# Drosophila melanogaster Mal-A5 – alpha-glucosidase [Q5U124]

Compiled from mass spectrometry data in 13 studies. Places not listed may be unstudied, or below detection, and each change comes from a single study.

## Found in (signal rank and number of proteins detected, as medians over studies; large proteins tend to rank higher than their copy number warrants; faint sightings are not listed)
* flight muscle: rank 390 of 2200 (1 study)
* prepupa: rank 900 of 6900 (1 study)
* head: rank 1100 of 5300 (3 studies, 1100 to 1500)
* embryo: rank 790 of 1600 (1 study)
* whole body: rank 1400 of 4900 (2 studies, 840 to 2000)
* midgut: rank 1100 of 1900 (2 studies, 760 to 1400)
* larva: rank 2000 of 5100 (2 studies, 1100 to 2900)
* S2R+ cells: rank 2800 of 4200 (1 study)
* testis: rank 3300 of 5700 (1 study)

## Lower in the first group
* Lsp2 knockdown vs control — Drosophila melanogaster prepupae — 1.7× (n=6)
* Fl(2)d knockdown vs lacZ control knockdown — Drosophila S2R+ cells — 2.1× (n=4)

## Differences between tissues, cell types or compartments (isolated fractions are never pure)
* jump muscle vs flight muscle — Drosophila melanogaster — 1.4× lower (n=2)